DNAJC28 DnaJ homolog subfamily C member 28, Homo sapiens [Q9NX36]

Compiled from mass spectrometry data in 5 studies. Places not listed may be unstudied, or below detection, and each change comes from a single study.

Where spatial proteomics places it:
mitochondrion: NCI-H1568 cells, NCI-H2009 cells, NCI-H727 cells

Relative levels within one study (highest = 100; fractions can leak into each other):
HCC1419 cells 100, HCC1143 cells 83, MCF7 cells 45, SUM149PT cells 43, down to MDA-MB-157 cells 32

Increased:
human SH-SY5Y neuroblastoma cells; differentiation for 10 days vs undifferentiated, wild type: quantified only in WT differentiated 10 (n=3)
vastus lateralis skeletal muscle of adult men; long-term endurance training vs untrained, in men: 2× (n=9)

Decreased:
in vitro differentiated human SGBS adipocytes; 10 µM TBBPA vs DMSO (8 days): quantified only in DMSO 8 days (n=4)